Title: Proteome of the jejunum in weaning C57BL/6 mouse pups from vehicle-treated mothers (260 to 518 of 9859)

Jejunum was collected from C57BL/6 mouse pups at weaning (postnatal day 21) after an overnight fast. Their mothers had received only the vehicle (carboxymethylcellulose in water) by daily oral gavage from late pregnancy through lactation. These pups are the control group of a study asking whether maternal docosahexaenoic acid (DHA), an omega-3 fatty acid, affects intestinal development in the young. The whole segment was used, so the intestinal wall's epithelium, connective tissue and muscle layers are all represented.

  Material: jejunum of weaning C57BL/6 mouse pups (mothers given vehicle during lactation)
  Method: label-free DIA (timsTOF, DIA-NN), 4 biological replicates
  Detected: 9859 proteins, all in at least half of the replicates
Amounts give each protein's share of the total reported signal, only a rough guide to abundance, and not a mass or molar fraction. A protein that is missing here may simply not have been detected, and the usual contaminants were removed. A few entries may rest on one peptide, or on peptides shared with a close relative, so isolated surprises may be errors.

260. Xaa-Pro dipeptidase (Pepd); 0.078%
261. Collagen alpha-1(I) chain (Col1a1); 0.078%
262. Large ribosomal subunit protein uL10 (Rplp0); 0.078%
263. Isocitrate dehydrogenase [NADP] cytoplasmic (Idh1); 0.078%
264. Ras-related protein Rab-15 (Rab15); 0.078%
265. Serine/arginine-rich splicing factor 1 (Srsf1); 0.077%
266. ADP-ribosylation factor 5 (Arf5); 0.077%
267. Cytochrome c oxidase subunit 7A2, mitochondrial (Cox7a2); 0.077%
268. Tubulin beta-6 chain (Tubb6); 0.077%
269. Tetraspanin-8 (Tspan8); 0.077%
270. Alpha-actinin-1 (Actn1); 0.077%
271. Elongation factor Tu, mitochondrial (Tufm); 0.077%
272. Small ribosomal subunit protein uS5 (Rps2); 0.077%
273. Myosin light chain kinase, smooth muscle (Mylk); 0.076%
274. Sarcoplasmic/endoplasmic reticulum calcium ATPase 2 (Atp2a2); 0.076%
275. Small ribosomal subunit protein eS6 (Rps6); 0.075%
276. Large ribosomal subunit protein eL24 (Rpl24); 0.074%
277. Small ribosomal subunit protein eS10 (Rps10); 0.074%
278. Adenylate kinase 2, mitochondrial (Ak2); 0.074%
279. Large ribosomal subunit protein eL29 (Rpl29); 0.074%
280. Cell division control protein 42 homolog (Cdc42); 0.074%
281. Cytoplasmic aconitate hydratase (Aco1); 0.074%
282. Phosphomannomutase 2 (Pmm2); 0.074%
283. Heterogeneous nuclear ribonucleoprotein L (Hnrnpl); 0.074%
284. Electron transfer flavoprotein subunit beta (Etfb); 0.074%
285. Guanine deaminase (Gda); 0.074%
286. Non-selective voltage-gated ion channel VDAC1 (Vdac1); 0.073%
287. Collagen alpha-3(VI) chain (Col6a3); 0.073%
288. Large ribosomal subunit protein uL1 (Rpl10a); 0.073%
289. Dolichyl-diphosphooligosaccharide--protein glycosyltransferase 48 kDa subunit (Ddost); 0.073%
290. Sucrase-isomaltase, intestinal (Mgam); 0.073%
291. Collagen alpha-1(VI) chain (Col6a1); 0.072%
292. Triokinase/FMN cyclase (Tkfc); 0.072%
293. Protein-glutamine gamma-glutamyltransferase 2 (Tgm2); 0.072%
294. Phosphoglycerate mutase 1 (Pgam1); 0.072%
295. Keratin, type I cytoskeletal 18 (Krt18); 0.072%
296. Ras GTPase-activating-like protein IQGAP1 (Iqgap1); 0.072%
297. ATP synthase F(1) complex subunit epsilon, mitochondrial (Atp5f1e); 0.072%
298. Beta-2-microglobulin (B2m); 0.072%
299. Glutathione S-transferase P 1 (Gstp1); 0.072%
300. Glutamate dehydrogenase 1, mitochondrial (Glud1); 0.071%
301. Sterol carrier protein 2 (Scp2); 0.071%
302. Large ribosomal subunit protein uL5 (Rpl11); 0.071%
303. F-actin-capping protein subunit beta (Capzb); 0.071%
304. Ubiquitin-conjugating enzyme E2 N (Ube2n); 0.071%
305. Cytochrome b-c1 complex subunit 2, mitochondrial (Uqcrc2); 0.07%
306. Small ribosomal subunit protein uS14 (Rps29); 0.07%
307. Sucrase-isomaltase, intestinal (Sis); 0.07%
308. 14-3-3 protein sigma (Sfn); 0.069%
309. Non-selective voltage-gated ion channel VDAC2 (Vdac2); 0.069%
310. AHNAK nucleoprotein (Ahnak); 0.069%
311. ATP synthase F(0) complex subunit g, mitochondrial (Atp5mg); 0.069%
312. 26S proteasome non-ATPase regulatory subunit 6 (Psmd6); 0.069%
313. 26S proteasome regulatory subunit 6A (Psmc3); 0.068%
314. Dihydrolipoyl dehydrogenase, mitochondrial (Dld); 0.068%
315. Spectrin beta chain, non-erythrocytic 1 (Sptbn1); 0.068%
316. Cytochrome c oxidase subunit 6B1 (Cox6b1); 0.068%
317. Bifunctional 3'-phosphoadenosine 5'-phosphosulfate synthase 2 (Papss2); 0.068%
318. Alcohol dehydrogenase 1 (Adh1); 0.068%
319. Chloride intracellular channel protein 1 (Clic1); 0.068%
320. Small COPII coat GTPase SAR1B (Sar1b); 0.068%
321. Calnexin (Canx); 0.067%
322. Serine/arginine-rich splicing factor 7 (Srsf7); 0.067%
323. Aminopeptidase N (Anpep); 0.067%
324. Solute carrier family 25 member 3 (Slc25a3); 0.067%
325. T-complex protein 1 subunit alpha (Tcp1); 0.066%
326. Serotransferrin (Tf); 0.066%
327. Actin-related protein 3 (Actr3); 0.066%
328. Collagen alpha-2(VI) chain (Col6a2); 0.066%
329. Succinate dehydrogenase [ubiquinone] flavoprotein subunit, mitochondrial (Sdha); 0.065%
330. Aspartate aminotransferase, cytoplasmic (Got1); 0.065%
331. Proliferation-associated protein 2G4 (Pa2g4); 0.065%
332. Fumarate hydratase, mitochondrial (Fh); 0.065%
333. Annexin A13 (Anxa13); 0.065%
334. Large ribosomal subunit protein eL38 (Rpl38); 0.064%
335. Elongation factor 1-gamma (Eef1g); 0.064%
336. Vinculin (Vcl); 0.064%
337. Caspase-6 (Casp6); 0.064%
338. Serine/threonine-protein phosphatase 2A 65 kDa regulatory subunit A alpha isoform (Ppp2r1a); 0.064%
339. Core histone macro-H2A.1 (Macroh2a1); 0.064%
340. UDP-glucose 6-dehydrogenase (Ugdh); 0.064%
341. Barrier-to-autointegration factor (Banf1); 0.064%
342. Epithelial cell adhesion molecule (Epcam); 0.064%
343. Integrin beta-1 (Itgb1); 0.064%
344. ATP synthase peripheral stalk subunit F6, mitochondrial (Atp5pf); 0.064%
345. Cytosolic non-specific dipeptidase (Cndp2); 0.063%
346. Ras-related protein Rab-1A (Rab1a); 0.063%
347. Polypyrimidine tract-binding protein 1 (Ptbp1); 0.063%
348. Eosinophil peroxidase (Epx); 0.063%
349. Cytochrome P450 2U1 (Cyp2u1); 0.063%
350. Large ribosomal subunit protein eL34 (Rpl34); 0.063%
351. Elongation factor 1-beta (Eef1b); 0.063%
352. Zymogen granule membrane protein 16 (Zg16); 0.063%
353. Glutathione S-transferase Mu 3 (Gstm3); 0.063%
354. Apolipoprotein A-IV (Apoa4); 0.063%
355. T-complex protein 1 subunit eta (Cct7); 0.062%
356. Costars family protein ABRACL (Abracl); 0.062%
357. NADH dehydrogenase [ubiquinone] 1 alpha subcomplex subunit 13 (Ndufa13); 0.062%
358. Pancreatic alpha-amylase 2a5 (Amy2a5); 0.062%
359. Pyruvate dehydrogenase E1 component subunit alpha, somatic form, mitochondrial (Pdha1); 0.062%
360. Long-chain specific acyl-CoA dehydrogenase, mitochondrial (Acadl); 0.061%
361. NADPH--cytochrome P450 reductase (Por); 0.061%
362. Heterogeneous nuclear ribonucleoprotein Q (Syncrip); 0.061%
363. Spectrin alpha chain, non-erythrocytic 1 (Sptan1); 0.061%
364. Centrosomal protein of 112 kDa (Cep112); 0.061%
365. Small nuclear ribonucleoprotein Sm D3 (Snrpd3); 0.061%
366. Ubiquitin-like protein ISG15 (Isg15); 0.061%
367. Talin-1 (Tln1); 0.061%
368. 14-3-3 protein theta (Ywhaq); 0.06%
369. Prohibitin 1 (Phb1); 0.06%
370. Proteasome subunit beta type-8 (Psmb8); 0.06%
371. Protein disulfide-isomerase A6 (Pdia6); 0.06%
372. Lumican (Lum); 0.06%
373. Alpha-defensin 29 (Defa29); 0.06%
374. Coatomer subunit delta (Arcn1); 0.06%
375. Alpha-defensin 22 (Defa22/Defa21); 0.06%
376. Large ribosomal subunit protein uL13 (Rpl13a); 0.06%
377. H-2 class I histocompatibility antigen, K-B alpha chain (H2-K1); 0.059%
378. Xanthine dehydrogenase/oxidase (Xdh); 0.059%
379. Proteasome subunit alpha type-1 (Psma1); 0.059%
380. Clathrin light chain A (Clta); 0.059%
381. Eukaryotic translation initiation factor 3 subunit C (Eif3c); 0.059%
382. 1-phosphatidylinositol 4,5-bisphosphate phosphodiesterase beta-3 (Plcb3); 0.059%
383. Platelet-activating factor acetylhydrolase IB subunit alpha2 (Pafah1b2); 0.059%
384. ATP-dependent RNA helicase DDX3X (Ddx3x); 0.058%
385. Small ribosomal subunit protein eS17 (Rps17); 0.058%
386. Sorcin (Sri); 0.058%
387. NADH dehydrogenase [ubiquinone] iron-sulfur protein 3, mitochondrial (Ndufs3); 0.058%
388. Eukaryotic translation initiation factor 3 subunit A (Eif3a); 0.058%
389. Poly(rC)-binding protein 1 (Pcbp1); 0.058%
390. ATP synthase F(1) complex subunit gamma, mitochondrial (Atp5f1c); 0.057%
391. Serpin H1 (Serpinh1); 0.057%
392. ATPase inhibitor, mitochondrial (Atp5if1); 0.057%
393. Polymeric immunoglobulin receptor (Pigr); 0.057%
394. Caldesmon 1 (Cald1); 0.057%
395. Tropomyosin alpha-4 chain (Tpm4); 0.057%
396. Alanine aminotransferase 1 (Gpt); 0.056%
397. Caveolin-1 (Cav1); 0.056%
398. Splicing factor, proline- and glutamine-rich (Sfpq); 0.056%
399. Guanine nucleotide-binding protein G(i) subunit alpha-2 (Gnai2); 0.056%
400. Protein SET (Set); 0.056%
401. Asparagine--tRNA ligase, cytoplasmic (Nars1); 0.056%
402. Short-chain specific acyl-CoA dehydrogenase, mitochondrial (Acads); 0.056%
403. Acidic leucine-rich nuclear phosphoprotein 32 family member B (Anp32b); 0.056%
404. Galectin-9 (Lgals9); 0.056%
405. Methanethiol oxidase (Selenbp1); 0.055%
406. Thioredoxin-like protein 1 (Txnl1); 0.055%
407. Dihydrolipoyllysine-residue succinyltransferase component of 2-oxoglutarate dehydrogenase complex, mitochondrial (Dlst); 0.055%
408. Major vault protein (Mvp); 0.055%
409. Guanine nucleotide-binding protein G(I)/G(S)/G(T) subunit beta-2 (Gnb2); 0.055%
410. Staphylococcal nuclease domain-containing protein 1 (Snd1); 0.054%
411. Coatomer subunit beta' (Copb2); 0.054%
412. Cytochrome c oxidase subunit 6C (Cox6c); 0.054%
413. Small ribosomal subunit protein eS24 (Rps24); 0.054%
414. Cytochrome b5 (Cyb5a); 0.054%
415. Large ribosomal subunit protein uL29 (Rpl35); 0.054%
416. NAD-dependent malic enzyme, mitochondrial (Me2); 0.054%
417. T-complex protein 1 subunit epsilon (Cct5); 0.054%
418. Regenerating islet-derived protein 3-beta (Reg3b); 0.053%
419. Catalase (Cat); 0.053%
420. RNA-binding protein FUS (Fus); 0.053%
421. Succinate--CoA ligase [ADP/GDP-forming] subunit alpha, mitochondrial (Suclg1); 0.053%
422. Catenin alpha-1 (Ctnna1); 0.053%
423. Galectin-3 (Lgals3); 0.053%
424. Proteasome subunit alpha type-6 (Psma6); 0.053%
425. Amine oxidase [flavin-containing] A (Maoa); 0.053%
426. Glycerol-3-phosphate dehydrogenase [NAD(+)], cytoplasmic (Gpd1); 0.053%
427. Arginine--tRNA ligase, cytoplasmic (Rars1); 0.053%
428. Serine/arginine-rich splicing factor 2 (Srsf2); 0.053%
429. Protein S100-A6 (S100a6); 0.053%
430. Small nuclear ribonucleoprotein-associated protein B (Snrpb); 0.053%
431. RNA-binding protein 3 (Rbm3); 0.052%
432. Large ribosomal subunit protein P2 (Rplp2); 0.052%
433. Caveolae-associated protein 1 (Cavin1); 0.052%
434. Delta-1-pyrroline-5-carboxylate synthase (Aldh18a1); 0.052%
435. Glutathione reductase, mitochondrial (Gsr); 0.052%
436. Mitochondrial amidoxime reducing component 2 (Mtarc2); 0.052%
437. Trifunctional enzyme subunit alpha, mitochondrial (Hadha); 0.052%
438. EF-hand domain-containing protein D2 (Efhd2); 0.051%
439. Glutathione S-transferase Mu 2 (Gstm2); 0.051%
440. Serine/threonine-protein phosphatase 2A catalytic subunit alpha isoform (Ppp2ca); 0.051%
441. Adenylyl cyclase-associated protein 1 (Cap1); 0.051%
442. Parkinson disease protein 7 homolog (Park7); 0.051%
443. Tumor protein D52 (Tpd52); 0.051%
444. Adenosine deaminase (Ada); 0.051%
445. Dihydrolipoyllysine-residue acetyltransferase component of pyruvate dehydrogenase complex, mitochondrial (Dlat); 0.051%
446. Plectin (Plec); 0.051%
447. Histone H2A type 1-B (H2ac4/H2ac6/H2ac7/…); 0.051%
448. Proteasome subunit beta type-1 (Psmb1); 0.051%
449. Valine--tRNA ligase (Vars1); 0.051%
450. Aspartyl aminopeptidase (Dnpep); 0.05%
451. Pyruvate kinase PKLR (Pklr); 0.05%
452. Prothymosin alpha (Ptma); 0.05%
453. Glutamyl aminopeptidase (Enpep); 0.05%
454. Ubiquitin-conjugating enzyme E2 L3 (Ube2l3); 0.05%
455. Cadherin-1 (Cdh1); 0.05%
456. Hypoxia up-regulated protein 1 (Hyou1); 0.049%
457. Sulfotransferase 1B1 (Sult1b1); 0.049%
458. Xaa-Pro aminopeptidase 1 (Xpnpep1); 0.049%
459. Actin, alpha skeletal muscle (Acta1); 0.049%
460. T-complex protein 1 subunit delta (Cct4); 0.049%
461. Large ribosomal subunit protein eL20 (Rpl18a); 0.049%
462. Hydroxymethylglutaryl-CoA synthase, mitochondrial (Hmgcs2); 0.049%
463. Aminoacylase-1 (Acy1); 0.049%
464. Pre-mRNA-processing factor 19 (Prpf19); 0.048%
465. Nucleolar RNA helicase 2 (Ddx21); 0.048%
466. Transmembrane emp24 domain-containing protein 10 (Tmed10); 0.048%
467. Unconventional myosin-Ia (Myo1a); 0.048%
468. Proteasome subunit alpha type-7 (Psma7); 0.047%
469. Poly(rC)-binding protein 2 (Pcbp2); 0.047%
470. Ras-related C3 botulinum toxin substrate 1 (Rac1); 0.047%
471. Thioredoxin domain-containing protein 5 (Txndc5); 0.047%
472. Acyl-protein thioesterase 1 (Lypla1); 0.047%
473. T-complex protein 1 subunit beta (Cct2); 0.047%
474. Superoxide dismutase [Mn], mitochondrial (Sod2); 0.047%
475. Annexin A11 (Anxa11); 0.047%
476. Inositol monophosphatase 1 (Impa1); 0.047%
477. EP1 (Lypd8l); 0.046%
478. D-dopachrome decarboxylase (Ddt); 0.046%
479. Basigin (Bsg); 0.046%
480. Heterogeneous nuclear ribonucleoprotein M (Hnrnpm); 0.046%
481. Proteasome subunit beta type-2 (Psmb2); 0.046%
482. C-1-tetrahydrofolate synthase, cytoplasmic (Mthfd1); 0.046%
483. Hexokinase HKDC1 (Hkdc1); 0.046%
484. Cysteine and glycine-rich protein 1 (Csrp1); 0.046%
485. Signal transducer and activator of transcription 1 (Stat1); 0.046%
486. NADH-cytochrome b5 reductase 3 (Cyb5r3); 0.046%
487. Proteasome subunit alpha type-4 (Psma4); 0.046%
488. U1 small nuclear ribonucleoprotein 70 kDa (Snrnp70); 0.045%
489. Cytochrome c, somatic (Cycs); 0.045%
490. Actin-related protein 2/3 complex subunit 5 (Arpc5); 0.045%
491. Proliferating cell nuclear antigen (Pcna); 0.045%
492. Actin-related protein 2/3 complex subunit 2 (Arpc2); 0.045%
493. Serine/threonine-protein phosphatase PP1-alpha catalytic subunit (Ppp1ca); 0.045%
494. EH domain-containing protein 2 (Ehd2); 0.045%
495. Mitogen-activated protein kinase 3 (Mapk3); 0.045%
496. Catenin beta-1 (Ctnnb1); 0.045%
497. NADH-ubiquinone oxidoreductase 75 kDa subunit, mitochondrial (Ndufs1); 0.045%
498. Filamin-B (Flnb); 0.045%
499. Dolichyl-diphosphooligosaccharide--protein glycosyltransferase subunit 2 (Rpn2); 0.045%
500. 3-ketoacyl-CoA thiolase A, peroxisomal (Acaa1a); 0.045%
501. Heat shock 70 kDa protein 4 (Hspa4); 0.044%
502. Coatomer subunit gamma-1 (Copg1); 0.044%
503. Nascent polypeptide-associated complex subunit alpha, muscle-specific form (Naca); 0.044%
504. Eukaryotic translation initiation factor 3 subunit D (Eif3d); 0.044%
505. Signal peptidase complex subunit 2 (Spcs2); 0.044%
506. Lactoylglutathione lyase (Glo1); 0.044%
507. Glutamine--fructose-6-phosphate aminotransferase [isomerizing] 1 (Gfpt1); 0.044%
508. Coatomer subunit alpha (Copa); 0.044%
509. Beta-centractin (Actr1b); 0.044%
510. Ras-related protein Rap-1b (Rap1b); 0.044%
511. Far upstream element-binding protein 2 (Khsrp); 0.044%
512. Small ribosomal subunit protein uS2 (Rpsa); 0.044%
513. Heterogeneous nuclear ribonucleoprotein H (Hnrnph1); 0.043%
514. Ras-related protein Rab-5C (Rab5c); 0.043%
515. Protein disulfide-isomerase A4 (Pdia4); 0.043%
516. Succinate--CoA ligase [ADP-forming] subunit beta, mitochondrial (Sucla2); 0.043%
517. Large ribosomal subunit protein eL30 (Rpl30); 0.043%
518. Sodium/glucose cotransporter 1 (Slc5a1); 0.043%